== G4 – Uncharacterized protein C6orf47 homolog in Rattus norvegicus ==

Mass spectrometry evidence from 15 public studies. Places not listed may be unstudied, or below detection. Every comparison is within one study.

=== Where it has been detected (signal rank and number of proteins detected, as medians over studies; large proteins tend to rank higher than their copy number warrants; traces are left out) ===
medial prefrontal cortex  #1800 of 4500 (1 study)
heart  #2000 of 4600 (5 studies, 1100 to 3400)
lateral septum  #2600 of 3800 (1 study)
NR8383 cells  #3400 of 6000 (1 study)
cardiomyocytes  #3500 of 5500 (1 study)
kidney  #4200 of 7600 (2 studies, 3700 to 4600)
right ventricle  #3600 of 5300 (1 study)
bone marrow mesenchymal stromal cells  #4200 of 7300 (1 study)
left ventricle  #3700 of 5400 (1 study)
hippocampus  #4700 of 8500 (2 studies, 4600 to 4800)
right atrium  #3900 of 5700 (1 study)
frontal cortex  #4300 of 6700 (1 study)